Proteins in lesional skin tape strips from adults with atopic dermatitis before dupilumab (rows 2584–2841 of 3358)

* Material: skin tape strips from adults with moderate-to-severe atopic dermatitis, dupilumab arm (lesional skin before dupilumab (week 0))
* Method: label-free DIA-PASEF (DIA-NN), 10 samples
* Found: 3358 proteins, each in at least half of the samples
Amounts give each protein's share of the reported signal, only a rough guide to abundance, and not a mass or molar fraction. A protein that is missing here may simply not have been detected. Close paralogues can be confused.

VAMP8 (Vesicle-associated membrane protein 8): 16 ppm; MMUT (Methylmalonyl-CoA mutase, mitochondrial): 16 ppm; SON (Protein SON): 16 ppm; BAX (Apoptosis regulator BAX): 16 ppm; RABGEF1 (Rab5 GDP/GTP exchange factor): 16 ppm; CORO7 (Coronin-7): 16 ppm; HSD11B1 (11-beta-hydroxysteroid dehydrogenase 1): 16 ppm; PELO (Protein pelota homolog): 16 ppm; ANKRD13A (Ankyrin repeat domain-containing protein 13A): 16 ppm; YTHDC2 (3'-5' RNA helicase YTHDC2): 16 ppm.
DENND4C (DENN domain-containing protein 4C): 16 ppm; COMMD4 (COMM domain-containing protein 4): 16 ppm; DUSP22 (Dual specificity protein phosphatase 22): 16 ppm; GNPAT (Dihydroxyacetone phosphate acyltransferase): 16 ppm; PPP2R5C (Serine/threonine-protein phosphatase 2A 56 kDa regulatory subunit gamma isoform): 16 ppm; SCFD2 (Sec1 family domain-containing protein 2): 16 ppm; CMIP (C-Maf-inducing protein): 16 ppm; VPS11 (Vacuolar protein sorting-associated protein 11 homolog): 16 ppm; SERPINH1 (Serpin H1): 16 ppm; ABCB6 (ATP-binding cassette sub-family B member 6): 16 ppm.
DECR2 (Peroxisomal 2,4-dienoyl-CoA reductase [(3E)-enoyl-CoA-producing]): 16 ppm; DPYSL3 (Dihydropyrimidinase-related protein 3): 16 ppm; RPRD1B (Regulation of nuclear pre-mRNA domain-containing protein 1B): 16 ppm; PPP6C (Serine/threonine-protein phosphatase 6 catalytic subunit): 16 ppm; VPS53 (Vacuolar protein sorting-associated protein 53 homolog): 16 ppm; CLEC2A (C-type lectin domain family 2 member A): 16 ppm; PELP1 (Proline-, glutamic acid- and leucine-rich protein 1): 16 ppm; CPEB4 (Cytoplasmic polyadenylation element-binding protein 4): 16 ppm; TGM2 (Protein-glutamine gamma-glutamyltransferase 2): 16 ppm; HOMER2 (Homer protein homolog 2): 16 ppm.
F10 (Coagulation factor X): 16 ppm; HAGH (Hydroxyacylglutathione hydrolase, mitochondrial): 16 ppm; ADD3 (Gamma-adducin): 16 ppm; CAVIN1 (Caveolae-associated protein 1): 16 ppm; NUP88 (Nuclear pore complex protein Nup88): 16 ppm; TCERG1 (Transcription elongation regulator 1): 16 ppm; SBF1 (Myotubularin-related protein 5): 16 ppm; B3GNT3 (N-acetyllactosaminide beta-1,3-N-acetylglucosaminyltransferase 3): 16 ppm; ECHS1 (Enoyl-CoA hydratase, mitochondrial): 16 ppm; NDUFAB1 (Acyl carrier protein, mitochondrial): 16 ppm.
PYDC1 (Pyrin domain-containing protein 1): 16 ppm; HDAC2 (Histone deacetylase 2): 16 ppm; MTOR (Serine/threonine-protein kinase mTOR): 16 ppm; NDUFA10 (NADH dehydrogenase [ubiquinone] 1 alpha subcomplex subunit 10, mitochondrial): 16 ppm; FBXO2 (F-box only protein 2): 16 ppm; IPO9 (Importin-9): 16 ppm; CCDC22 (Coiled-coil domain-containing protein 22): 16 ppm; ALOX5AP (Arachidonate 5-lipoxygenase-activating protein): 16 ppm; TCP11L2 (T-complex protein 11-like protein 2): 16 ppm; VTI1B (Vesicle transport through interaction with t-SNAREs homolog 1B): 16 ppm.
ELP1 (Elongator complex protein 1): 16 ppm; TRIM47 (E3 ubiquitin-protein ligase TRIM47): 16 ppm; NUP85 (Nuclear pore complex protein Nup85): 16 ppm; MAPK8 (Mitogen-activated protein kinase 8): 16 ppm; PIM1 (Serine/threonine-protein kinase pim-1): 16 ppm; RBKS (Ribokinase): 16 ppm; WIPI2 (WD repeat domain phosphoinositide-interacting protein 2): 16 ppm; SEC23A (Protein transport protein Sec23A): 16 ppm; HLA-E (HLA class I histocompatibility antigen, alpha chain E): 16 ppm; GRB7 (Growth factor receptor-bound protein 7): 16 ppm.
FIP1L1 (Pre-mRNA 3'-end-processing factor FIP1): 16 ppm; STAT6 (Signal transducer and activator of transcription 6): 15 ppm; STX18 (Syntaxin-18): 15 ppm; PREB (Guanine nucleotide-exchange factor SEC12): 15 ppm; ZW10 (Centromere/kinetochore protein zw10 homolog): 15 ppm; STX11 (Syntaxin-11): 15 ppm; ZSWIM8 (Zinc finger SWIM domain-containing protein 8): 15 ppm; STING1 (Stimulator of interferon genes protein): 15 ppm; MYCBP (c-Myc-binding protein): 15 ppm; NBAS (NBAS subunit of NRZ tethering complex): 15 ppm.
ERBB2 (Receptor tyrosine-protein kinase erbB-2): 15 ppm; UBE3A (Ubiquitin-protein ligase E3A): 15 ppm; ITIH3 (Inter-alpha-trypsin inhibitor heavy chain H3): 15 ppm; IGHV3-74 (Immunoglobulin heavy variable 3-74): 15 ppm; EPN3 (Epsin-3): 15 ppm; RBP1 (Retinol-binding protein 1): 15 ppm; EGFR (Epidermal growth factor receptor): 15 ppm; SMC3 (Structural maintenance of chromosomes protein 3): 15 ppm; ESRP2 (Epithelial splicing regulatory protein 2): 15 ppm; TBC1D9B (TBC1 domain family member 9B): 15 ppm.
GTF3C4 (General transcription factor 3C polypeptide 4): 15 ppm; DRG1 (Developmentally-regulated GTP-binding protein 1): 15 ppm; GPSM1 (G-protein-signaling modulator 1): 15 ppm; WDFY1 (WD repeat and FYVE domain-containing protein 1): 15 ppm; KCTD12 (BTB/POZ domain-containing protein KCTD12): 15 ppm; EXOC5 (Exocyst complex component 5): 15 ppm; WASHC4 (WASH complex subunit 4): 15 ppm; MTMR1 (Phosphatidylinositol-3-phosphate phosphatase MTMR1): 15 ppm; CROT (Peroxisomal carnitine O-octanoyltransferase): 15 ppm; AFG3L2 (Mitochondrial inner membrane m-AAA protease component AFG3L2): 15 ppm.
CDK11B (Cyclin-dependent kinase 11B): 15 ppm; HDHD2 (Haloacid dehalogenase-like hydrolase domain-containing protein 2): 15 ppm; ABLIM1 (Actin-binding LIM protein 1): 15 ppm; INPP1 (Inositol polyphosphate 1-phosphatase): 15 ppm; BACC1 (BPTF-associated chromatin complex component 1): 15 ppm; MYZAP (Myocardial zonula adherens protein): 15 ppm; TRAPPC1 (Trafficking protein particle complex subunit 1): 15 ppm; EIF4A2 (Eukaryotic initiation factor 4A-II): 15 ppm; OSTF1 (Osteoclast-stimulating factor 1): 15 ppm; VPS36 (Vacuolar protein-sorting-associated protein 36): 15 ppm.
PLD1 (Phospholipase D1): 15 ppm; EXOSC6 (Exosome complex component MTR3): 15 ppm; MICAL1 ([F-actin]-monooxygenase MICAL1): 15 ppm; RABEP2 (Rab GTPase-binding effector protein 2): 15 ppm; ROCK2 (Rho-associated protein kinase 2): 15 ppm; INPP5K (Inositol polyphosphate 5-phosphatase K): 15 ppm; EML3 (Echinoderm microtubule-associated protein-like 3): 15 ppm; LSG1 (Large subunit GTPase 1 homolog): 15 ppm; RELA (Transcription factor p65): 15 ppm; GTPBP1 (GTP-binding protein 1): 15 ppm.
MACO1 (Macoilin): 15 ppm; TRIM21 (E3 ubiquitin-protein ligase TRIM21): 15 ppm; PADI2 (Protein-arginine deiminase type-2): 15 ppm; RNF213 (E3 ubiquitin-protein ligase RNF213): 15 ppm; RNPS1 (RNA-binding protein with serine-rich domain 1): 15 ppm; USP10 (Ubiquitin carboxyl-terminal hydrolase 10): 15 ppm; OVCA2 (Esterase OVCA2): 15 ppm; TRAM1 (Translocating chain-associated membrane protein 1): 15 ppm; KRT35 (Keratin, type I cuticular Ha5): 15 ppm; SEC63 (Translocation protein SEC63 homolog): 14 ppm.
TRMT10C (tRNA methyltransferase 10 homolog C): 14 ppm; RAB11FIP1 (Rab11 family-interacting protein 1): 14 ppm; TNC (Tenascin): 14 ppm; GTPBP2 (GTP-binding protein 2): 14 ppm; CAMSAP3 (Calmodulin-regulated spectrin-associated protein 3): 14 ppm; BAG5 (BAG family molecular chaperone regulator 5): 14 ppm; NCK1 (SH2/SH3 adapter protein NCK1): 14 ppm; MAP4K3 (Mitogen-activated protein kinase kinase kinase kinase 3): 14 ppm; BORCS5 (BLOC-1-related complex subunit 5): 14 ppm; SF3A3 (Splicing factor 3A subunit 3): 14 ppm.
PPM1A (Protein phosphatase 1A): 14 ppm; ELP3 (Elongator complex protein 3): 14 ppm; TMX2 (Thioredoxin-related transmembrane protein 2): 14 ppm; MTM1 (Myotubularin): 14 ppm; MMS19 (MMS19 nucleotide excision repair protein homolog): 14 ppm; LDLR (Low-density lipoprotein receptor): 14 ppm; TRIM62 (E3 ubiquitin-protein ligase TRIM62): 14 ppm; TREX1 (Three-prime repair exonuclease 1): 14 ppm; NUCB2 (Nucleobindin-2): 14 ppm; RAB31 (Ras-related protein Rab-31): 14 ppm.
RARRES1 (Retinoic acid receptor responder protein 1): 14 ppm; VIPAS39 (Spermatogenesis-defective protein 39 homolog): 14 ppm; ALDH4A1 (Delta-1-pyrroline-5-carboxylate dehydrogenase, mitochondrial): 14 ppm; DCUN1D3 (DCN1-like protein 3): 14 ppm; SAR1B (Small COPII coat GTPase SAR1B): 14 ppm; PLCD3 (1-phosphatidylinositol 4,5-bisphosphate phosphodiesterase delta-3): 14 ppm; COL6A1 (Collagen alpha-1(VI) chain): 14 ppm; TRAPPC3 (Trafficking protein particle complex subunit 3): 14 ppm; POLR2G (DNA-directed RNA polymerase II subunit RPB7): 14 ppm; DMBT1 (Scavenger receptor cysteine-rich domain-containing protein DMBT1): 14 ppm.
TRIM16 (Tripartite motif-containing protein 16): 14 ppm; PANK4 (4'-phosphopantetheine phosphatase): 14 ppm; SMPD2 (Sphingomyelin phosphodiesterase 2): 14 ppm; COX7A2L (Cytochrome c oxidase subunit 7A2-like, mitochondrial): 14 ppm; COPS6 (COP9 signalosome complex subunit 6): 14 ppm; METTL9 (Protein-L-histidine N-pros-methyltransferase): 14 ppm; RIC8A (Chaperone Ric-8A): 14 ppm; NCBP1 (Nuclear cap-binding protein subunit 1): 14 ppm; CARD14 (Caspase recruitment domain-containing protein 14): 14 ppm; NUP160 (Nuclear pore complex protein Nup160): 14 ppm.
KRTAP24-1 (Keratin-associated protein 24-1): 14 ppm; NMD3 (60S ribosomal export protein NMD3): 14 ppm; DDX42 (ATP-dependent RNA helicase DDX42): 14 ppm; NT5DC1 (5'-nucleotidase domain-containing protein 1): 14 ppm; CLCN3 (H(+)/Cl(-) exchange transporter 3): 14 ppm; CASP4 (Caspase-4): 14 ppm; FDXR (NADPH:adrenodoxin oxidoreductase, mitochondrial): 14 ppm; CBR4 (3-oxoacyl-[acyl-carrier-protein] reductase): 14 ppm; NELFCD (Negative elongation factor C/D): 14 ppm; SLMAP (Sarcolemmal membrane-associated protein): 14 ppm.
MESD (LRP chaperone MESD): 14 ppm; SCYL2 (SCY1-like protein 2): 13 ppm; COMT (Catechol O-methyltransferase): 13 ppm; SLC4A1 (Band 3 anion transport protein): 13 ppm; ST13P5 (Putative protein FAM10A5): 13 ppm; PGLYRP2 (N-acetylmuramoyl-L-alanine amidase): 13 ppm; SKIC8 (Superkiller complex protein 8): 13 ppm; MAOB (Amine oxidase [flavin-containing] B): 13 ppm; TBL2 (Transducin beta-like protein 2): 13 ppm; IGBP1 (Immunoglobulin-binding protein 1): 13 ppm.
H1-0 (Histone H1.0): 13 ppm; FURIN (Furin): 13 ppm; MTDH (Protein LYRIC): 13 ppm; GJB3 (Gap junction beta-3 protein): 13 ppm; PHKB (Phosphorylase b kinase regulatory subunit beta): 13 ppm; RALGAPA2 (Ral GTPase-activating protein subunit alpha-2): 13 ppm; ARIH1 (E3 ubiquitin-protein ligase ARIH1): 13 ppm; CDH5 (Cadherin-5): 13 ppm; TOMM34 (Mitochondrial import receptor subunit TOM34): 13 ppm; PRUNE1 (Exopolyphosphatase PRUNE1): 13 ppm.
ICAM1 (Intercellular adhesion molecule 1): 13 ppm; HCFC1 (Host cell factor 1): 13 ppm; AACS (Acetoacetyl-CoA synthetase): 13 ppm; CHTOP (Chromatin target of PRMT1 protein): 13 ppm; TLR3 (Toll-like receptor 3): 13 ppm; FCN3 (Ficolin-3): 13 ppm; RAD21 (Double-strand-break repair protein rad21 homolog): 13 ppm; DHX38 (Pre-mRNA-splicing factor ATP-dependent RNA helicase PRP16): 13 ppm; DCPS (m7GpppX diphosphatase): 13 ppm; SGTA (Small glutamine-rich tetratricopeptide repeat-containing protein alpha): 13 ppm.
B4GALT1 (Beta-1,4-galactosyltransferase 1): 13 ppm; EFL1 (Elongation factor-like GTPase 1): 13 ppm; TPRG1L (Tumor protein p63-regulated gene 1-like protein): 13 ppm; LRRC40 (Leucine-rich repeat-containing protein 40): 13 ppm; PRKCH (Protein kinase C eta type): 13 ppm; WDR7 (WD repeat-containing protein 7): 13 ppm; UACA (Uveal autoantigen with coiled-coil domains and ankyrin repeats): 13 ppm; UBE4B (Ubiquitin conjugation factor E4 B): 13 ppm; NR2C2AP (Nuclear receptor 2C2-associated protein): 13 ppm; COMMD3 (COMM domain-containing protein 3): 13 ppm.
HGFAC (Hepatocyte growth factor activator serine protease): 13 ppm; KLHL21 (Kelch-like protein 21): 13 ppm; PEA15 (Astrocytic phosphoprotein PEA-15): 13 ppm; GTPBP4 (GTP-binding protein 4): 13 ppm; UBE2O ((E3-independent) E2 ubiquitin-conjugating enzyme): 13 ppm; PSME4 (Proteasome activator complex subunit 4): 13 ppm; DHX32 (Putative pre-mRNA-splicing factor ATP-dependent RNA helicase DHX32): 13 ppm; AMMECR1 (Nuclear protein AMMECR1): 13 ppm; SERPINA9 (Serpin A9): 13 ppm; NMES1 (Normal mucosa of esophagus-specific gene 1 protein): 13 ppm.
ATOX1 (Copper transport protein ATOX1): 13 ppm; BABAM2 (BRISC and BRCA1-A complex member 2): 13 ppm; GADD45A (Growth arrest and DNA damage-inducible protein GADD45 alpha): 13 ppm; ATP6V1C1 (V-type proton ATPase subunit C 1): 13 ppm; SNRPA (U1 small nuclear ribonucleoprotein A): 13 ppm; LPP (Lipoma-preferred partner): 13 ppm; TBC1D10A (TBC1 domain family member 10A): 13 ppm; CLPX (ATP-dependent clpX-like chaperone, mitochondrial): 13 ppm; RTCA (RNA 3'-terminal phosphate cyclase): 13 ppm; ERI3 (ERI1 exoribonuclease 3): 12 ppm.
PAK2 (Serine/threonine-protein kinase PAK 2): 12 ppm; PPP2R5D (Serine/threonine-protein phosphatase 2A 56 kDa regulatory subunit delta isoform): 12 ppm; TRAPPC6B (Trafficking protein particle complex subunit 6B): 12 ppm; CDH13 (Cadherin-13): 12 ppm; LIG3 (DNA ligase 3): 12 ppm; BNIP3L/BNIP3 (BCL2/adenovirus E1B 19 kDa protein-interacting protein 3-like): 12 ppm; CFAP20 (Cilia- and flagella-associated protein 20): 12 ppm; S100A12 (Protein S100-A12): 12 ppm; MRI1 (Methylthioribose-1-phosphate isomerase): 12 ppm; SPRYD4 (SPRY domain-containing protein 4): 12 ppm.
SLC12A6/SLC12A4 (Solute carrier family 12 member 6): 12 ppm; CRLF3 (Cytokine receptor-like factor 3): 12 ppm; STAM2 (Signal transducing adapter molecule 2): 12 ppm; ACYP1 (Acylphosphatase-1): 12 ppm; TIMM10 (Mitochondrial import inner membrane translocase subunit Tim10): 12 ppm; CPSF1 (Cleavage and polyadenylation specificity factor subunit 1): 12 ppm; MX2 (Interferon-induced GTP-binding protein Mx2): 12 ppm; DAG1 (Dystroglycan 1): 12 ppm; PTPRC (Receptor-type tyrosine-protein phosphatase C): 12 ppm; NFX1 (Transcriptional repressor NF-X1): 12 ppm.
MVB12A (Multivesicular body subunit 12A): 12 ppm; ALG9 (Alpha-1,2-mannosyltransferase ALG9): 12 ppm; HCLS1 (Hematopoietic lineage cell-specific protein): 12 ppm; FERMT3 (Fermitin family homolog 3): 12 ppm; IDH3B (Isocitrate dehydrogenase [NAD] subunit beta, mitochondrial): 12 ppm; ASAP2 (Arf-GAP with SH3 domain, ANK repeat and PH domain-containing protein 2): 12 ppm; FBXL20 (F-box/LRR-repeat protein 20): 12 ppm; UBE2H (Ubiquitin-conjugating enzyme E2 H): 12 ppm.